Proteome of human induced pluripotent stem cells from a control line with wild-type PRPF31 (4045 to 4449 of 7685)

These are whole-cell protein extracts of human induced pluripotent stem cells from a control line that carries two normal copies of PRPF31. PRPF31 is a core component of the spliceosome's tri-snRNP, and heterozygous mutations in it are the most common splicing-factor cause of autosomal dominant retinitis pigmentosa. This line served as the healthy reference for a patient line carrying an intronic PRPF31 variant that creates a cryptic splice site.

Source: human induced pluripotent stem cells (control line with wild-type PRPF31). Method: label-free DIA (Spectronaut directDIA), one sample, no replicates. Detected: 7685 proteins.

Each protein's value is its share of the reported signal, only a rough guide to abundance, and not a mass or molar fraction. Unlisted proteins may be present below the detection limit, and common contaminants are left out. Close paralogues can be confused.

rank	gene	name	abundance (ppm)
4045	CRYZL1	Quinone oxidoreductase-like protein 1	14
4046	TBP	TATA-box-binding protein	14
4047	ERGIC3	Endoplasmic reticulum-Golgi intermediate compartment protein 3	14
4048	POLB	DNA polymerase beta	14
4049	BAK1	Bcl-2 homologous antagonist/killer	14
4050	AGPAT4	1-acyl-sn-glycerol-3-phosphate acyltransferase delta	14
4051	POLR3E	DNA-directed RNA polymerase III subunit RPC5	14
4052	MYD88	Myeloid differentiation primary response protein MyD88	14
4053	TRAPPC8	Trafficking protein particle complex subunit 8	14
4054	VCPIP1	Deubiquitinating protein VCPIP1	14
4055	TMEM106B	Transmembrane protein 106B	14
4056	BCKDHB	2-oxoisovalerate dehydrogenase subunit beta, mitochondrial	14
4057	LRAT	Lecithin retinol acyltransferase	14
4058	MIS18BP1	Mis18-binding protein 1	14
4059	CEP170B	Centrosomal protein of 170 kDa protein B	14
4060	SLC5A6	Sodium-dependent multivitamin transporter	14
4061	GTPBP8	GTP-binding protein 8	14
4062	TMEM35B	Transmembrane protein 35B	14
4063	POLG2	DNA polymerase subunit gamma-2	14
4064	RNF167	E3 ubiquitin-protein ligase RNF167	14
4065	MAPKAPK3	MAP kinase-activated protein kinase 3	14
4066	PSRC1	Proline/serine-rich coiled-coil protein 1	14
4067	MED27	Mediator of RNA polymerase II transcription subunit 27	14
4068	CCNH	Cyclin-H	14
4069	MPP2	MAGUK p55 subfamily member 2	14
4070	SYVN1	E3 ubiquitin-protein ligase synoviolin	14
4071	VPS16	Vacuolar protein sorting-associated protein 16 homolog	14
4072	PWWP2A	PWWP domain-containing protein 2A	14
4073	AHCYL2	Adenosylhomocysteinase 3	14
4074	WAC	WW domain-containing adapter protein with coiled-coil	14
4075	SSU72	RNA polymerase II subunit A C-terminal domain phosphatase SSU72	14
4076	FAM114A2	Protein FAM114A2	14
4077	PIK3C3	Phosphatidylinositol 3-kinase catalytic subunit type 3	14
4078	PEX13	Peroxisomal membrane protein PEX13	14
4079	GBE1	1,4-alpha-glucan-branching enzyme	14
4080	CCNA2	Cyclin-A2	14
4081	SCLY	Selenocysteine lyase	14
4082	ZWINT	Outer kinetochore KNL1 complex subunit ZWINT	14
4083	DAGLB	Diacylglycerol lipase-beta	14
4084	HYCC1	Hyccin	14
4085	MLLT1	Protein ENL	14
4086	UBR2	E3 ubiquitin-protein ligase UBR2	14
4087	PLPP3	Phospholipid phosphatase 3	14
4088	SYN1	Synapsin-1	14
4089	LENG8	Leukocyte receptor cluster member 8	14
4090	TAF1C	TATA box-binding protein-associated factor RNA polymerase I subunit C	14
4091	PTPN14	Tyrosine-protein phosphatase non-receptor type 14	14
4092	SURF2	Surfeit locus protein 2	14
4093	PLXNA1	Plexin-A1	14
4094	TTC19	Tetratricopeptide repeat protein 19, mitochondrial	14
4095	UBE3C	Ubiquitin-protein ligase E3C	14
4096	PATZ1	POZ-, AT hook-, and zinc finger-containing protein 1	14
4097	EXT2	Exostosin-2	14
4098	AVEN	Cell death regulator Aven	14
4099	VKORC1L1	Vitamin K epoxide reductase complex subunit 1-like protein 1	14
4100	CDC7	Cell division cycle 7-related protein kinase	14
4101	RAB12	Ras-related protein Rab-12	14
4102	ZNF451	E3 SUMO-protein ligase ZNF451	14
4103	UPRT	Uracil phosphoribosyltransferase homolog	14
4104	ITM2B	Integral membrane protein 2B	14
4105	RPS19BP1	Active regulator of SIRT1	14
4106	NCAM1	Neural cell adhesion molecule 1	14
4107	GAN	Gigaxonin	14
4108	ARHGEF18	Rho guanine nucleotide exchange factor 18	14
4109	LACTB	Serine beta-lactamase-like protein LACTB, mitochondrial	14
4110	PPM1F	Protein phosphatase 1F	14
4111	MGAT2	Alpha-1,6-mannosyl-glycoprotein 2-beta-N-acetylglucosaminyltransferase	14
4112	XPO6	Exportin-6	14
4113	ARAP3	Arf-GAP with Rho-GAP domain, ANK repeat and PH domain-containing protein 3	14
4114	TGFBR1	TGF-beta receptor type-1	14
4115	ATG5	Autophagy protein 5	14
4116	LRCH3	DISP complex protein LRCH3	14
4117	GALM	Galactose mutarotase	14
4118	FNBP4	Formin-binding protein 4	14
4119	PRMT7	Protein arginine N-methyltransferase 7	14
4120	CAPN6	Calpain-6	14
4121	TPRKB	EKC/KEOPS complex subunit TPRKB	14
4122	NEK3	Serine/threonine-protein kinase Nek3	14
4123	TCAF1	TRPM8 channel-associated factor 1	14
4124	HDAC3	Histone deacetylase 3	14
4125	TCF25	Ribosome quality control complex subunit TCF25	14
4126	MRPS24	Small ribosomal subunit protein uS3m	14
4127	DCX	Neuronal migration protein doublecortin	14
4128	LRRC42	Leucine-rich repeat-containing protein 42	13
4129	RALGAPB	Ral GTPase-activating protein subunit beta	13
4130	SETDB1	Histone-lysine N-methyltransferase SETDB1	13
4131	BCKDK	Branched-chain alpha-ketoacid dehydrogenase kinase	13
4132	MTMR14	Phosphatidylinositol-3,5-bisphosphate 3-phosphatase MTMR14	13
4133	VTI1B	Vesicle transport through interaction with t-SNAREs homolog 1B	13
4134	B3GNT7	UDP-GlcNAc:betaGal beta-1,3-N-acetylglucosaminyltransferase 7	13
4135	SFRP1	Secreted frizzled-related protein 1	13
4136	STK3	Serine/threonine-protein kinase 3	13
4137	LZTFL1	Leucine zipper transcription factor-like protein 1	13
4138	GID8	Glucose-induced degradation protein 8 homolog	13
4139	AMFR	E3 ubiquitin-protein ligase AMFR	13
4140	TFE3	Transcription factor E3	13
4141	INTS10	Integrator complex subunit 10	13
4142	FYTTD1	UAP56-interacting factor	13
4143	PLEKHF1	Pleckstrin homology domain-containing family F member 1	13
4144	LAPTM4B	Lysosomal-associated transmembrane protein 4B	13
4145	ABRAXAS2	BRISC complex subunit Abraxas 2	13
4146	LLGL2	LLGL scribble cell polarity complex component 2	13
4147	UQCC1	Ubiquinol-cytochrome c reductase complex assembly factor 1	13
4148	HAUS4	HAUS augmin-like complex subunit 4	13
4149	BNIP1	Vesicle transport protein SEC20	13
4150	DPH2	2-(3-amino-3-carboxypropyl)histidine synthase subunit 2	13
4151	COX16	Cytochrome c oxidase assembly protein COX16 homolog, mitochondrial	13
4152	CADPS2	Calcium-dependent secretion activator 2	13
4153	PHLDB1	Pleckstrin homology-like domain family B member 1	13
4154	SCCPDH	Saccharopine dehydrogenase-like oxidoreductase	13
4155	CRELD2	Protein disulfide isomerase CRELD2	13
4156	HAUS8	HAUS augmin-like complex subunit 8	13
4157	RNF213	E3 ubiquitin-protein ligase RNF213	13
4158	RCOR1	REST corepressor 1	13
4159	ITGA5	Integrin alpha-5	13
4160	POFUT2	GDP-fucose protein O-fucosyltransferase 2	13
4161	ZFYVE1	Zinc finger FYVE domain-containing protein 1	13
4162	CAAP1	Caspase activity and apoptosis inhibitor 1	13
4163	GUSB	Beta-glucuronidase	13
4164	RBBP9	Serine hydrolase RBBP9	13
4165	DEGS1	Sphingolipid delta(4)-desaturase DES1	13
4166	KIAA0319L	Dyslexia-associated protein KIAA0319-like protein	13
4167	RETREG3	Reticulophagy regulator 3	13
4168	GGA2	ADP-ribosylation factor-binding protein GGA2	13
4169	TOR3A	Torsin-3A	13
4170	SF3B5	Splicing factor 3B subunit 5	13
4171	EXOC8	Exocyst complex component 8	13
4172	TRIM2	Tripartite motif-containing protein 2	13
4173	PACSIN3	Protein kinase C and casein kinase substrate in neurons protein 3	13
4174	VKORC1	Vitamin K epoxide reductase complex subunit 1	13
4175	CHKA	Choline kinase alpha	13
4176	RAD1	Cell cycle checkpoint protein RAD1	13
4177	POMP	Proteasome maturation protein	13
4178	PIPOX	Peroxisomal sarcosine oxidase	13
4179	ALG9	Alpha-1,2-mannosyltransferase ALG9	13
4180	YIPF3	Protein YIPF3	13
4181	BCL7C	B-cell CLL/lymphoma 7 protein family member C	13
4182	TERF1	Telomeric repeat-binding factor 1	13
4183	FAM124A	Protein FAM124A	13
4184	SLC39A1	Zinc transporter ZIP1	13
4185	TOP3B	DNA topoisomerase 3-beta-1	13
4186	CCDC51	Mitochondrial potassium channel	13
4187	TUBB4A	Tubulin beta-4A chain	13
4188	SMG7	Nonsense-mediated mRNA decay factor SMG7	13
4189	CTH	Cystathionine gamma-lyase	13
4190	FIBP	Acidic fibroblast growth factor intracellular-binding protein	13
4191	TRAF2	TNF receptor-associated factor 2	13
4192	SHOC2	Leucine-rich repeat protein SHOC-2	13
4193	MCCC1	Methylcrotonoyl-CoA carboxylase subunit alpha, mitochondrial	13
4194	UQCC2	Ubiquinol-cytochrome c reductase complex assembly factor 2	13
4195	GCC2	GRIP and coiled-coil domain-containing protein 2	13
4196	DOCK1	Dedicator of cytokinesis protein 1	13
4197	KCMF1	E3 ubiquitin-protein ligase KCMF1	13
4198	RMND1	Required for meiotic nuclear division protein 1 homolog	13
4199	PKP2	Plakophilin-2	13
4200	SLC38A7	Sodium-coupled neutral amino acid transporter 7	13
4201	GGT7	Glutathione hydrolase 7	13
4202	CEMIP2	Cell surface hyaluronidase CEMIP2	13
4203	PTCD1	Pentatricopeptide repeat-containing protein 1, mitochondrial	13
4204	VPS13A	Intermembrane lipid transfer protein VPS13A	13
4205	SUOX	Sulfite oxidase, mitochondrial	13
4206	HMG20A	High mobility group protein 20A	13
4207	RIOX2	Ribosomal oxygenase 2	13
4208	DPH6	Diphthine--ammonia ligase	13
4209	AS3MT	Arsenite methyltransferase	13
4210	ATRN	Attractin	13
4211	FAM234A	Protein FAM234A	13
4212	SLC22A17	Solute carrier family 22 member 17	13
4213	RAD18	E3 ubiquitin-protein ligase RAD18	13
4214	FAAH	Fatty-acid amide hydrolase 1	13
4215	WRN	Bifunctional 3'-5' exonuclease/ATP-dependent helicase WRN	13
4216	SRXN1	Sulfiredoxin-1	13
4217	PHPT1	14 kDa phosphohistidine phosphatase	13
4218	GSTK1	Glutathione S-transferase kappa 1	13
4219	ZFAND1	AN1-type zinc finger protein 1	13
4220	MMAB	Corrinoid adenosyltransferase MMAB	13
4221	HAUS5	HAUS augmin-like complex subunit 5	13
4222	NGLY1	Peptide-N(4)-(N-acetyl-beta-glucosaminyl)asparagine amidase	13
4223	SDHC	Succinate dehydrogenase cytochrome b560 subunit, mitochondrial	13
4224	AP1G2	AP-1 complex subunit gamma-like 2	13
4225	IQGAP3	Ras GTPase-activating-like protein IQGAP3	13
4226	EPHA2	Ephrin type-A receptor 2	13
4227	GPR107	Protein GPR107	13
4228	FZD7	Frizzled-7	13
4229	SLC16A2	Monocarboxylate transporter 8	13
4230	CCDC88A	Girdin	13
4231	TMEM30A	Cell cycle control protein 50A	13
4232	RREB1	Ras-responsive element-binding protein 1	13
4233	ITPR2	Inositol 1,4,5-trisphosphate-gated calcium channel ITPR2	13
4234	COG6	Conserved oligomeric Golgi complex subunit 6	13
4235	SLC12A9	Solute carrier family 12 member 9	13
4236	ALG11	GDP-Man:Man(3)GlcNAc(2)-PP-Dol alpha-1,2-mannosyltransferase	13
4237	MICU1	Calcium uptake protein 1, mitochondrial	13
4238	CADM1	Cell adhesion molecule 1	13
4239	ANAPC4	Anaphase-promoting complex subunit 4	13
4240	POLR3B	DNA-directed RNA polymerase III subunit RPC2	13
4241	SAR1B	Small COPII coat GTPase SAR1B	13
4242	KIF20B	Kinesin-like protein KIF20B	13
4243	TBC1D10B	TBC1 domain family member 10B	13
4244	FDX1	Adrenodoxin, mitochondrial	13
4245	PUS3	tRNA pseudouridine(38/39) synthase	13
4246	TPBG	Trophoblast glycoprotein	13
4247	SLC12A6	Solute carrier family 12 member 6	13
4248	BCL7A	B-cell CLL/lymphoma 7 protein family member A	13
4249	MOB2	MOB kinase activator 2	13
4250	CENPE	Centromere-associated protein E	13
4251	ATG7	Ubiquitin-like modifier-activating enzyme ATG7	13
4252	NUBP1	Cytosolic Fe-S cluster assembly factor NUBP1	13
4253	SRGAP2	SLIT-ROBO Rho GTPase-activating protein 2	13
4254	IQSEC2	IQ motif and SEC7 domain-containing protein 2	13
4255	NSUN4	5-cytosine rRNA methyltransferase NSUN4	13
4256	COG3	Conserved oligomeric Golgi complex subunit 3	13
4257	MECP2	Methyl-CpG-binding protein 2	13
4258	TERF2	Telomeric repeat-binding factor 2	13
4259	WEE1	Wee1-like protein kinase	13
4260	PI4KA	Phosphatidylinositol 4-kinase alpha	13
4261	MED30	Mediator of RNA polymerase II transcription subunit 30	12
4262	TAF5	Transcription initiation factor TFIID subunit 5	12
4263	MED29	Mediator of RNA polymerase II transcription subunit 29	12
4264	BTRC	F-box/WD repeat-containing protein 1A	12
4265	GPRC5B	G-protein coupled receptor family C group 5 member B	12
4266	POGLUT3	Protein O-glucosyltransferase 3	12
4267	EXTL3	Exostosin-like 3	12
4268	DENND4C	DENN domain-containing protein 4C	12
4269	FKBP15	FK506-binding protein 15	12
4270	MRPL55	Large ribosomal subunit protein mL55	12
4271	PROM1	Prominin-1	12
4272	PPIP5K2	Inositol hexakisphosphate and diphosphoinositol-pentakisphosphate kinase 2	12
4273	TRAPPC6B	Trafficking protein particle complex subunit 6B	12
4274	YIF1B	Protein YIF1B	12
4275	PLXNB2	Plexin-B2	12
4276	BAIAP2	BAR/IMD domain-containing adapter protein 2	12
4277	QSOX2	Sulfhydryl oxidase 2	12
4278	MAU2	MAU2 chromatid cohesion factor homolog	12
4279	UQCC6	Ubiquinol-cytochrome c reductase complex assembly factor 6	12
4280	PHF2	Lysine-specific demethylase PHF2	12
4281	DHX40	Probable ATP-dependent RNA helicase DHX40	12
4282	TUBGCP4	Gamma-tubulin complex component 4	12
4283	EIF4ENIF1	Eukaryotic translation initiation factor 4E transporter	12
4284	COQ8A	Atypical kinase COQ8A, mitochondrial	12
4285	RABGAP1	Rab GTPase-activating protein 1	12
4286	DPCD	Protein DPCD	12
4287	CNN1	Calponin-1	12
4288	CCDC9	Coiled-coil domain-containing protein 9	12
4289	NSMCE4A	Non-structural maintenance of chromosomes element 4 homolog A	12
4290	CANT1	Soluble calcium-activated nucleotidase 1	12
4291	AMMECR1	Nuclear protein AMMECR1	12
4292	TSR3	18S rRNA aminocarboxypropyltransferase	12
4293	NECTIN1	Nectin-1	12
4294	TSC22D4	TSC22 domain family protein 4	12
4295	TRIML2	Probable E3 ubiquitin-protein ligase TRIML2	12
4296	GRB10	Growth factor receptor-bound protein 10	12
4297	ANO6	Anoctamin-6	12
4298	ZNF217	Zinc finger protein 217	12
4299	TMED3	Transmembrane emp24 domain-containing protein 3	12
4300	TDP1	Tyrosyl-DNA phosphodiesterase 1	12
4301	PLSCR1	Phospholipid scramblase 1	12
4302	EPHA1	Ephrin type-A receptor 1	12
4303	COMMD10	COMM domain-containing protein 10	12
4304	TNRC6B	Trinucleotide repeat-containing gene 6B protein	12
4305	KIF1B	Kinesin-like protein KIF1B	12
4306	VANGL2	Vang-like protein 2	12
4307	SMG8	Nonsense-mediated mRNA decay factor SMG8	12
4308	POLR2J/POLR2J3	DNA-directed RNA polymerase II subunit RPB11-a	12
4309	CNOT8	CCR4-NOT transcription complex subunit 8	12
4310	ATE1	Arginyl-tRNA--protein transferase 1	12
4311	NSMCE2	E3 SUMO-protein ligase NSE2	12
4312	CCNYL1	Cyclin-Y-like protein 1	12
4313	INIP	SOSS complex subunit C	12
4314	KIF14	Kinesin-like protein KIF14	12
4315	AMT	Aminomethyltransferase, mitochondrial	12
4316	DAPK1	Death-associated protein kinase 1	12
4317	PIP4K2B	Phosphatidylinositol 5-phosphate 4-kinase type-2 beta	12
4318	FAM20B	Glycosaminoglycan xylosylkinase	12
4319	RBM38	RNA-binding protein 38	12
4320	SMG5	Nonsense-mediated mRNA decay factor SMG5	12
4321	DEPDC1B	DEP domain-containing protein 1B	12
4322	ARL14EP	ARL14 effector protein	12
4323	MT-ND2	NADH-ubiquinone oxidoreductase chain 2	12
4324	ELL	RNA polymerase II elongation factor ELL	12
4325	TRMT2A	tRNA (uracil-5-)-methyltransferase homolog A	12
4326	CCDC117	Coiled-coil domain-containing protein 117	12
4327	MRPS33	Small ribosomal subunit protein mS33	12
4328	SLC20A1	Sodium-dependent phosphate transporter 1	12
4329	WDR41	WD repeat-containing protein 41	12
4330	MTX3	Metaxin-3	12
4331	TRIM3	Tripartite motif-containing protein 3	12
4332	WDCP	WD repeat and coiled-coil-containing protein	12
4333	NF1	Neurofibromin	12
4334	SUV39H2	Histone-lysine N-methyltransferase SUV39H2	12
4335	MTM1	Myotubularin	12
4336	CDC6	Cell division control protein 6 homolog	12
4337	CCZ1B/CCZ1	Vacuolar fusion protein CCZ1 homolog B	12
4338	TBC1D9B	TBC1 domain family member 9B	12
4339	BAG5	BAG family molecular chaperone regulator 5	12
4340	CAMKMT	Calmodulin-lysine N-methyltransferase	12
4341	GRIP1	Glutamate receptor-interacting protein 1	12
4342	LRSAM1	E3 ubiquitin-protein ligase LRSAM1	12
4343	ETV6	Transcription factor ETV6	12
4344	KCTD15	BTB/POZ domain-containing protein KCTD15	12
4345	NT5C3B	7-methylguanosine phosphate-specific 5'-nucleotidase	12
4346	ORM2	Alpha-1-acid glycoprotein 2	12
4347	ANXA1	Annexin A1	12
4348	BCAT2	Branched-chain-amino-acid aminotransferase, mitochondrial	12
4349	DVL3	Segment polarity protein dishevelled homolog DVL-3	12
4350	PMEL	Melanocyte protein PMEL	12
4351	DUSP12	Dual specificity protein phosphatase 12	12
4352	BASP1	Brain acid soluble protein 1	12
4353	TAF12	Transcription initiation factor TFIID subunit 12	12
4354	NT5C3A	Cytosolic 5'-nucleotidase 3A	12
4355	YIPF4	Protein YIPF4	12
4356	GATAD2B	Transcriptional repressor p66-beta	12
4357	MIER1	Mesoderm induction early response protein 1	12
4358	PHLDB2	Pleckstrin homology-like domain family B member 2	12
4359	TAF8	Transcription initiation factor TFIID subunit 8	12
4360	YTHDF1	YTH domain-containing family protein 1	12
4361	CHMP3	Charged multivesicular body protein 3	12
4362	ZBTB8OS	Protein archease	12
4363	CDK16	Cyclin-dependent kinase 16	12
4364	DAB2IP	Disabled homolog 2-interacting protein	12
4365	INSR	Insulin receptor	12
4366	TRIM65	E3 ubiquitin-protein ligase TRIM65	12
4367	ATG12	Ubiquitin-like protein ATG12	12
4368	GALE	UDP-glucose 4-epimerase	12
4369	MZT2B	Mitotic-spindle organizing protein 2B	12
4370	CWF19L2	CWF19-like protein 2	12
4371	MBTD1	MBT domain-containing protein 1	12
4372	MIEN1	Migration and invasion enhancer 1	12
4373	SPATS2	Spermatogenesis-associated serine-rich protein 2	12
4374	DIPK2A	Divergent protein kinase domain 2A	12
4375	GLIPR2	Golgi-associated plant pathogenesis-related protein 1	12
4376	THAP4	Peroxynitrite isomerase THAP4	12
4377	THADA	tRNA (32-2'-O)-methyltransferase regulator THADA	12
4378	NIBAN1	Protein Niban 1	12
4379	SMC5	Structural maintenance of chromosomes protein 5	12
4380	FTSJ1	tRNA (cytidine(32)/guanosine(34)-2'-O)-methyltransferase	12
4381	CHTF18	Chromosome transmission fidelity protein 18 homolog	12
4382	NEPRO	Nucleolus and neural progenitor protein	12
4383	SETD1A	Histone-lysine N-methyltransferase SETD1A	12
4384	JADE3	Protein Jade-3	12
4385	BRIP1	Fanconi anemia group J protein	12
4386	DYNLT1	Dynein light chain Tctex-type 1	12
4387	TTC39C	Tetratricopeptide repeat protein 39C	12
4388	CNPY4	Protein canopy homolog 4	12
4389	PPP1R13L	RelA-associated inhibitor	12
4390	USP13	Ubiquitin carboxyl-terminal hydrolase 13	12
4391	CHST14	Carbohydrate sulfotransferase 14	12
4392	VPS18	Vacuolar protein sorting-associated protein 18 homolog	12
4393	ADGRL2	Adhesion G protein-coupled receptor L2	12
4394	MPRIP	Myosin phosphatase Rho-interacting protein	12
4395	ACBD5	Acyl-CoA-binding domain-containing protein 5	12
4396	FECH	Ferrochelatase, mitochondrial	12
4397	STX7	Syntaxin-7	12
4398	ATG13	Autophagy-related protein 13	12
4399	MRPL57	Large ribosomal subunit protein mL63	12
4400	GNB1L	Guanine nucleotide-binding protein subunit beta-like protein 1	12
4401	ESRP2	Epithelial splicing regulatory protein 2	12
4402	RCN3	Reticulocalbin-3	12
4403	TOX4	TOX high mobility group box family member 4	12
4404	PEX1	Peroxisomal ATPase PEX1	12
4405	FNBP1	Formin-binding protein 1	12
4406	TBL1XR1	F-box-like/WD repeat-containing protein TBL1XR1	12
4407	DCP1A	mRNA-decapping enzyme 1A	12
4408	ZNF589	Zinc finger protein 589	12
4409	CDYL	Chromodomain Y-like protein	12
4410	FAM83D	Protein FAM83D	12
4411	ABCC4	ATP-binding cassette sub-family C member 4	12
4412	DMAP1	DNA methyltransferase 1-associated protein 1	12
4413	USP16	Ubiquitin carboxyl-terminal hydrolase 16	12
4414	PALM3	Paralemmin-3	12
4415	PJA2	E3 ubiquitin-protein ligase Praja-2	12
4416	TMEM87A	Transmembrane protein 87A	11
4417	PGGT1B	Geranylgeranyl transferase type-1 subunit beta	11
4418	XPC	DNA repair protein complementing XP-C cells	11
4419	SUV39H1	Histone-lysine N-methyltransferase SUV39H1	11
4420	KDM3A	Lysine-specific demethylase 3A	11
4421	ZMYM1	Zinc finger MYM-type protein 1	11
4422	CCDC50	Coiled-coil domain-containing protein 50	11
4423	ATP2B4	Plasma membrane calcium-transporting ATPase 4	11
4424	ZNF143	Zinc finger protein 143	11
4425	NT5C	5'(3')-deoxyribonucleotidase, cytosolic type	11
4426	SEPTIN3	Neuronal-specific septin-3	11
4427	HS1BP3	HCLS1-binding protein 3	11
4428	DOHH	Deoxyhypusine hydroxylase	11
4429	TSC2	Tuberin	11
4430	TBC1D23	TBC1 domain family member 23	11
4431	ZNRF2	E3 ubiquitin-protein ligase ZNRF2	11
4432	IGSF3	Immunoglobulin superfamily member 3	11
4433	INTS14	Integrator complex subunit 14	11
4434	ARFGAP3	ADP-ribosylation factor GTPase-activating protein 3	11
4435	CETN2	Centrin-2	11
4436	ZC2HC1A	Zinc finger C2HC domain-containing protein 1A	11
4437	PANX1	Pannexin-1	11
4438	DOCK11	Dedicator of cytokinesis protein 11	11
4439	FARP1	FERM, ARHGEF and pleckstrin domain-containing protein 1	11
4440	MGAT1	Alpha-1,3-mannosyl-glycoprotein 2-beta-N-acetylglucosaminyltransferase	11
4441	SV2A	Synaptic vesicle glycoprotein 2A	11
4442	WDR76	WD repeat-containing protein 76	11
4443	CPPED1	Serine/threonine-protein phosphatase CPPED1	11
4444	HSP90AB4P	Putative heat shock protein HSP 90-beta 4	11
4445	TTF2	Transcription termination factor 2	11
4446	PPP6R1	Serine/threonine-protein phosphatase 6 regulatory subunit 1	11
4447	SNAPIN	SNARE-associated protein Snapin	11
4448	FOXK1	Forkhead box protein K1	11
4449	GSTM1	Glutathione S-transferase Mu 1	11